**sgll Pyridoxal 5'-phosphate synthase, Drosophila melanogaster [Q7KSW3]**

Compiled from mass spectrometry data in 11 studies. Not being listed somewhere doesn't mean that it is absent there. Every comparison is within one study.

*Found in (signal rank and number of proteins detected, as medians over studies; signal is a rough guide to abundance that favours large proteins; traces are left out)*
* embryo; #540 of 1600 (1 study)
* larva; #1200 of 5100 (2 studies, 920 to 1400)
* head; #1200 of 5300 (3 studies, 430 to 1200)
* prepupa; #1400 of 6900 (1 study)
* testis; #1400 of 5700 (1 study)
* flight muscle; #1400 of 2200 (1 study)
* midgut; #1600 of 2400 (1 study)

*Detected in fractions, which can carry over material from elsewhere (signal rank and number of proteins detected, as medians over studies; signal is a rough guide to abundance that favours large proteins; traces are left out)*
* L2-4 cells, cytoplasm; #900 of 3300 (1 study)

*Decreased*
* POLγ exonuclease-deficient mtDNA mutator vs tamas wild-type control — fat body of third instar Drosophila melanogaster larvae — 2.3-fold (n=4)
* salm knockdown vs wild type — indirect flight muscles of adult Drosophila melanogaster — 1.7-fold (n=2)

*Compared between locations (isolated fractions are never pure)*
* jump muscle vs flight muscle — Drosophila melanogaster — 1.9-fold lower (n=2)